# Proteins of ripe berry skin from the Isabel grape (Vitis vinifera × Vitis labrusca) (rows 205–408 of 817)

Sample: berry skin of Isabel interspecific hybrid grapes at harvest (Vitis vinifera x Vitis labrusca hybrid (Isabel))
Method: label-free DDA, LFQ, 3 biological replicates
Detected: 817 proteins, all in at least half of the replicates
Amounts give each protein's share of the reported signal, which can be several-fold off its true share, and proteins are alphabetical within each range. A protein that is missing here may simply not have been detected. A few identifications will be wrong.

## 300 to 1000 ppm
Glyoxylate/hydroxypyruvate/pyruvate reductase 2KGR (2KGR) [A5CAL1]; Pyruvate kinase (40N03_150) [C5DB68]; Auxin-repressed protein (ARP1) [A5BEH3]; Cyanate hydratase (CYN) [A5BJL8]; Glutathione S-transferase (GST4) [Q56AY1]; Pyrophosphate--fructose 6-phosphate 1-phosphotransferase subunit beta (PFP-BETA) [D7TR81]; Putative aquaporin PIP2-2 (PIP2-2) [Q9M7B0]; Photosystem I P700 chlorophyll a apoprotein A2 (psaB) [Q0ZJ21]; Stress-related protein (SRP) [Q9SW70]; Putative plastid lipid-associated protein (tamPAP-FB) [A5AKB1]; Thioredoxin (Trxh2) [E2GMW2]; Aspartate aminotransferase (VITISV_000267) [A5AZ93]; glutathione transferase (VITISV_001109) [A5AQ98]; 60S acidic ribosomal protein P2B (VITISV_003816) [A5AGQ2]; 40S ribosomal protein S15a (VITISV_007037) [A5B126]; DJ-1/PfpI domain-containing protein (VITISV_008479) [A5AVI4]; Coatomer subunit delta (VITISV_008875) [A5B542]; PCI domain-containing protein (VITISV_021756) [A5BPX8]; Protein kinase domain-containing protein (VITISV_024931) [A5CBA7]; 33 kDa subunit of oxygen evolving system of photosystem II (VITISV_027630) [A5BVF4]; Carbonic anhydrase (VITISV_037833) [A5BQL5]; RRM domain-containing protein (VITISV_038162) [A5B074]; dihydropyrimidine dehydrogenase (NADP(+)) (VITISV_038955) [A5AHG5]; DUF7705 domain-containing protein (VITISV_040172) [A5ATJ9]; chitinase (VITISV_043424) [A5C2S9]; Fumarylacetoacetase (VIT_00s0187g00340) [D7TRJ7].
Histidine kinase/HSP90-like ATPase domain-containing protein (VIT_00s0194g00030) [F6HCU9]; cysteine desulfurase (VIT_00s0199g00170) [F6GZ61]; GST N-terminal domain-containing protein (VIT_00s0317g00050) [A5AHY0]; 21 kDa protein (VIT_00s0323g00070) [A5CBR6]; Mannitol dehydrogenase 1 (VIT_00s0371g00050) [D7TRT6]; mannitol dehydrogenase (VIT_00s0615g00030) [F6GZD1]; 16 kDa subunit of oxygen evolving system of photosystem II (VIT_00s0904g00010) [F6H8B4]; phosphoenolpyruvate carboxykinase (ATP) (VIT_00s1995g00010) [F6HX00]; STI1 domain-containing protein (VIT_00s2851g00010) [F6HDA9]; Proteasome subunit beta (VIT_01s0010g02900) [D7TAR8]; Band 7 domain-containing protein (VIT_01s0011g00540) [D7T9W2]; GST C-terminal domain-containing protein (VIT_01s0011g01900) [F6HFS2]; UspA domain-containing protein (VIT_01s0011g03690) [F6HEV9]; Peroxygenase 4 (VIT_01s0011g05610) [D7T8M1]; Glutathione S-transferase (VIT_01s0026g01340) [F6HPH1]; Band 7 domain-containing protein (VIT_01s0026g01640) [D7TNE5]; Uncharacterized protein (VIT_01s0150g00190) [D7TFJ4]; PCI domain-containing protein (VIT_02s0012g02660) [F6HT17]; Reticulon-like protein (VIT_02s0025g00640) [D7TV84]; 6-phosphogluconate dehydrogenase, decarboxylating (VIT_02s0025g00900) [F6HUQ8]; UDP-glucose 4-epimerase (VIT_02s0025g01580) [A5BGY1]; Uncharacterized protein (VIT_02s0025g03270) [D7TVX4]; Thaumatin-like protein (VIT_02s0025g04290) [A5C9F2]; Amine oxidase (VIT_02s0025g04560) [F6HUI4]; 3-hydroxy-3-methylglutaryl coenzyme A synthase (VIT_02s0025g04580) [D7TW88]; Peptidylprolyl isomerase (VIT_03s0017g01060) [D7TU83].
EF-hand domain-containing protein (VIT_03s0038g01380) [D7U5C7]; Nucleoside phosphorylase domain-containing protein (VIT_03s0038g01440) [D7U5C1]; Triosephosphate isomerase, chloroplastic (VIT_03s0038g01780) [F6I134]; Isopropylmalate dehydrogenase-like domain-containing protein (VIT_03s0038g03120) [F6I0W2]; N-acyl-aliphatic-L-amino acid amidohydrolase (VIT_03s0038g04040) [F6I0Q2]; 26S proteasome regulatory subunit S10B-like B (VIT_03s0038g04350) [A5AEB9]; Fe2OG dioxygenase domain-containing protein (VIT_03s0063g01290) [D7TPR3]; Dolichyl-diphosphooligosaccharide--protein glycosyltransferase 48 kDa subunit (VIT_03s0063g02100) [D7TPX8]; Coatomer subunit gamma (VIT_03s0063g02450) [D7TQ06]; Basic secretory protease (VIT_03s0091g00160) [D7SXW6]; Glucose acyltransferase 2 (VIT_03s0091g01290) [F6H684]; Heat shock 70 kDa protein, mitochondrial (VIT_03s0097g00530) [F6HW56]; Mitochondrial import receptor subunit TOM40-1 (VIT_03s0097g00590) [D7TY71]; methylmalonate-semialdehyde dehydrogenase (CoA acylating) (VIT_03s0132g00200) [D7TFV8]; Cysteine protease (VIT_03s0180g00010) [F6I5Z3]; Plasma membrane ATPase (VIT_04s0008g02460) [F6H3A8]; aspartate--tRNA ligase (VIT_04s0008g03010) [F6H2W4]; Cytochrome b-c1 complex subunit 7 (VIT_04s0008g05000) [D7SUP9]; protein-serine/threonine phosphatase (VIT_04s0008g07320) [A5AUW4]; NAD(P)-binding domain-containing protein (VIT_04s0008g07400) [F6H3M3]; 26S proteasome non-ATPase regulatory subunit 4 homolog (VIT_04s0023g03620) [D7SNX7]; Thioredoxin reductase (VIT_04s0044g01750) [F6I0C1]; Peptide-methionine (R)-S-oxide reductase (VIT_05s0020g02340) [D7T6N1]; Ureidoglycolate hydrolase (VIT_05s0020g04900) [D7T7A4]; Probable voltage-gated potassium channel subunit beta (VIT_05s0051g00650) [F6HS56]; Glutathione reductase (VIT_05s0051g00870) [D7TS92].
Bet v I/Major latex protein domain-containing protein (VIT_05s0077g01650) [D7SY82]; Guanosine nucleotide diphosphate dissociation inhibitor (VIT_05s0094g01550) [A5BXT5]; Formate--tetrahydrofolate ligase (VIT_06s0004g01160) [F6GUF4]; Uncharacterized protein (VIT_06s0004g01910) [F6GU55]; NAD-dependent epimerase/dehydratase domain-containing protein (VIT_06s0004g02380) [D7SL25]; Proteasome subunit beta (VIT_06s0004g03190) [D7SKV3]; Elongation factor 1-alpha (VIT_06s0004g03240) [A5AFS1]; L-ascorbate peroxidase (VIT_06s0004g03550) [D7SKR5]; Histone H4 (VIT_06s0004g03890) [A5B4J3]; Heat shock cognate 70 kDa protein (VIT_06s0004g04470) [F6GV26]; 26S proteasome regulatory subunit 6B homolog (VIT_06s0004g08220) [F6GU75]; Elongation factor 1-beta 1 (VIT_06s0009g02410) [F6HAD6]; RuBisCO large subunit-binding protein subunit alpha, chloroplastic (VIT_06s0061g00270) [F6GWA8]; Lactoylglutathione lyase (VIT_06s0061g00460) [D7SND0]; fumarate hydratase (VIT_07s0005g00880) [D7U2D2]; Actin-depolymerizing factor (VIT_07s0005g03310) [Q8SAG3]; Dolichyl-diphosphooligosaccharide--protein glycosyltransferase subunit 2 (VIT_07s0005g03640) [D7U318]; Succinate dehydrogenase subunit 6, mitochondrial (VIT_07s0005g04750) [D7U3A5]; Elongation factor Tu (VIT_07s0104g00600) [A5BV56]; Proteasome subunit beta (VIT_07s0151g00690) [A5BYC0]; Heat shock cognate 70 kDa protein (VIT_08s0007g00130) [F6HLD8]; MPN domain-containing protein (VIT_08s0007g01980) [D7THA1]; NDR1/HIN1-like protein 1 (VIT_08s0007g02350) [A5ALF3]; UBC core domain-containing protein (VIT_08s0007g02580) [D7TH48]; RNA helicase (VIT_08s0007g04400) [F6HKF1]; enoyl-[acyl-carrier-protein] reductase (NADH) (VIT_08s0007g06390) [F6HLJ7].
CCT-theta (VIT_08s0007g07460) [D7TI60]; Cell division cycle protein 48-like (VIT_08s0040g01480) [D7TQP5]; 60S ribosomal protein L12 (VIT_08s0040g01870) [A5C1K6]; glutathione transferase (VIT_08s0040g03100) [D7TQB0]; Ferritin (VIT_08s0058g00410) [D7SQT8]; Macrophage migration inhibitory factor-like (VIT_08s0058g00570) [D7SR57]; ABC transporter domain-containing protein (VIT_09s0002g05600) [F6HX69]; Cytochrome c domain-containing protein (VIT_09s0002g05950) [D7U0V9]; Cytochrome c oxidase subunit 5b-2, mitochondrial (VIT_09s0002g06000) [D7U0W2]; pyruvate decarboxylase (VIT_10s0003g00990) [D7TJI9]; 60S ribosomal protein L11 (VIT_10s0003g01520) [F6HMA9]; Obg-like ATPase 1 (VIT_10s0003g05020) [D7TKK5]; Proteasome subunit alpha type (VIT_10s0042g00070) [A5BSR0]; Aminomethyltransferase (VIT_10s0116g01540) [F6H7I9]; Pectinesterase (VIT_11s0016g00290) [F6HGZ1]; aldehyde dehydrogenase (NAD(+)) (VIT_11s0016g00900) [D7TCD6]; asparagine--tRNA ligase (VIT_11s0016g02680) [F6HGX0]; Phosphotransferase (VIT_11s0016g03070) [F6HGY3]; 3-hydroxyisobutyrate dehydrogenase-like 1, mitochondrial (VIT_11s0016g03100) [F6HGK8]; 3-hydroxyisobutyryl-CoA hydrolase (VIT_11s0016g04290) [F6HH42]; Mitochondrial outer membrane protein porin 6 (VIT_11s0052g01030) [D7SQ96]; Proteasome subunit beta (VIT_11s0065g00320) [D7T0M7]; 23 kDa subunit of oxygen evolving system of photosystem II (VIT_12s0028g01080) [A5B1D3]; Aspartate aminotransferase (VIT_12s0028g01820) [E0CTU3]; phosphoenolpyruvate carboxylase (VIT_12s0028g02180) [A5AH72]; Ketol-acid reductoisomerase (VIT_12s0028g02340) [A5AGN5].
26S proteasome non-ATPase regulatory subunit 2 homolog (VIT_12s0028g03130) [E0CTI4]; Uncharacterized protein (VIT_12s0034g01860) [F6H8X5]; Chlorophyll a-b binding protein, chloroplastic (VIT_12s0055g01110) [A5ASW8]; AMP-dependent synthetase/ligase domain-containing protein (VIT_12s0057g01270) [D7TD95]; protein disulfide-isomerase (VIT_12s0059g01560) [D7TEF8]; Citrate synthase (VIT_12s0142g00610) [D7TMQ2]; Histone H2B (VIT_13s0019g05370) [F6HNA5]; Ferritin (VIT_13s0067g01840) [D7T4J5]; HMA domain-containing protein (VIT_13s0074g00770) [D7UBY5]; Cysteine proteinase inhibitor (VIT_13s0084g00050) [F6HV98]; Diphosphomevalonate decarboxylase (VIT_13s0106g00790) [D7TXN8]; EF-hand domain-containing protein (VIT_13s0156g00120) [F6HPS4]; Sec16 Sec23-binding domain-containing protein (VIT_13s0158g00140) [F6HHX2]; T-complex protein 1 subunit zeta 1 (VIT_14s0006g03200) [D7TT48]; ATP citrate synthase (VIT_14s0060g00550) [D7UA89]; DUF538 domain-containing protein (VIT_14s0060g00900) [F6I4U2]; Calreticulin (VIT_14s0060g01290) [D7UA21]; AAA+ ATPase domain-containing protein (VIT_14s0060g02260) [D7U9U7]; Single-stranded DNA binding protein Ssb-like OB fold domain-containing protein (VIT_14s0066g01340) [F6HUZ8]; aldehyde dehydrogenase (NAD(+)) (VIT_14s0066g01550) [D7TWS2]; Mitochondrial phosphate carrier protein 3, mitochondrial (VIT_14s0068g01260) [F6H440]; V-type proton ATPase subunit C (VIT_14s0068g01280) [D7SVJ2]; allene-oxide cyclase (VIT_14s0083g00110) [D7SMQ9]; Mitochondrial outer membrane protein porin of 34 kDa (VIT_14s0108g00010) [A5BE54]; Uncharacterized protein (VIT_14s0108g00460) [D7FBA7]; Glucose-6-phosphate 1-dehydrogenase (VIT_14s0171g00490) [D7UBH2].
Succinate dehydrogenase [ubiquinone] iron-sulfur subunit, mitochondrial (VIT_14s0219g00150) [F6GX63]; Malic enzyme (VIT_15s0021g00500) [D7SM51]; Hyaluronan/mRNA-binding protein domain-containing protein (VIT_15s0021g01420) [D7SLZ5]; Cysteine synthase (VIT_15s0046g02300) [D7UCD0]; Remorin (VIT_15s0046g03180) [D7UC61]; Short-chain dehydrogenase/reductase (VIT_15s0046g03580) [D7UC33]; arginase (VIT_15s0048g00420) [D7U7W7]; Proteasome subunit beta (VIT_15s0048g00900) [D7U7S6]; phosphoenolpyruvate carboxykinase (ATP) (VIT_16s0039g01680) [D7T7L7]; RRM domain-containing protein (VIT_16s0039g01860) [D7T7N4]; C2 domain-containing protein (VIT_16s0050g00850) [F6H6J3]; C2 domain-containing protein (VIT_16s0050g00870) [F6H6F0]; Plectin/eS10 N-terminal domain-containing protein (VIT_16s0050g01160) [F6H6C2]; Cytochrome b5 heme-binding domain-containing protein (VIT_16s0100g01280) [A5C997]; glycine--tRNA ligase (VIT_17s0000g00160) [D7SH83]; Alpha-mannosidase (VIT_17s0000g00290) [D7SH72]; Mitochondrial phosphate carrier protein 3, mitochondrial (VIT_17s0000g00400) [F6GT37]; EF-hand domain-containing protein (VIT_17s0000g00580) [A5BNP0]; Ketose-bisphosphate aldolase class-II family protein (VIT_17s0000g02140) [F6GSN7]; Tr-type G domain-containing protein (VIT_17s0000g02860) [F6GTT4]; Stromal 70 kDa heat shock-related protein, chloroplastic (VIT_17s0000g03310) [F6GTP0]; Ribulose bisphosphate carboxylase small chain (VIT_17s0000g03690) [A5C718]; Aldehyde dehydrogenase domain-containing protein (VIT_17s0000g05800) [D7SIE8]; 40S ribosomal protein S19-3 (VIT_17s0000g06980) [A5C4J2]; glycerophosphodiester phosphodiesterase (VIT_17s0000g07450) [D7SHZ8]; peptide-methionine (S)-S-oxide reductase (VIT_17s0000g09780) [F6GTP8].
Adenosylhomocysteinase (VIT_17s0000g09840) [F6GTM7]; MI domain-containing protein (VIT_17s0000g09870) [F6GTM6]; 26S proteasome regulatory subunit RPN7 (VIT_17s0000g10250) [D7SHA5]; Succinate--CoA ligase (VIT_17s0053g00120) [D7TXP9]; Uncharacterized protein (VIT_18s0001g01490) [A5ASV7]; UTP-monosaccharide-1-phosphate uridylyltransferase (VIT_18s0001g01640) [E0CR04]; L-ascorbate peroxidase (VIT_18s0001g02470) [F6H0K6]; Photosystem II 22 kDa protein, chloroplastic (VIT_18s0001g02740) [E0CR63]; Mitochondrial cytochrome c (VIT_18s0001g05810) [B2LXS2]; Uncharacterized protein (VIT_18s0001g09990) [F6GZY7]; Succinate dehydrogenase subunit 5, mitochondrial (VIT_18s0001g10780) [A5B894]; 26S proteasome non-ATPase regulatory subunit 14-like (VIT_18s0001g10820) [A5C6V1]; Glucose-6-phosphate isomerase (VIT_18s0001g12370) [E0CQ39]; Proteasome subunit alpha type (VIT_18s0001g12760) [F6H059]; Elongation factor 1-gamma (VIT_18s0041g01900) [F6I455]; Inhibitor I9 domain-containing protein (VIT_18s0117g00130) [A5BSE8]; Catalase (VIT_18s0122g01320) [D7UD99]; TOM1-like protein 1 (VIT_19s0014g00550) [F6H1U2]; DUF3700 domain-containing protein (VIT_19s0014g03130) [E0CSN8]; Uncharacterized protein (VIT_19s0015g01090) [F6I581]; Phosphoglycerate kinase (VIT_19s0085g00380) [A5CAF8]; Metacaspase-5 (VIT_19s0085g01030) [F6H9S5].